# DNPH1, 2'-deoxynucleoside 5'-phosphate N-hydrolase 1 in Sus scrofa

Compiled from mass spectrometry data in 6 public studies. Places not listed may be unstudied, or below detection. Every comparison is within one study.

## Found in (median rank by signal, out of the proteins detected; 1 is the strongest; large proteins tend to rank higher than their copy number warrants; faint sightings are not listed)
liver; no. 560 of 5600 (1 study)
pancreas; no. 1800 of 6000 (1 study)
heart left ventricle; no. 1500 of 3500 (1 study)
longissimus dorsi muscle; no. 2100 of 5100 (1 study)
right ventricle; no. 2200 of 5000 (1 study)
left atrium; no. 2300 of 5200 (1 study)
left ventricle; no. 2300 of 5000 (1 study)
right atrium; no. 2400 of 5200 (1 study)
endometrium; no. 2800 of 5100 (1 study)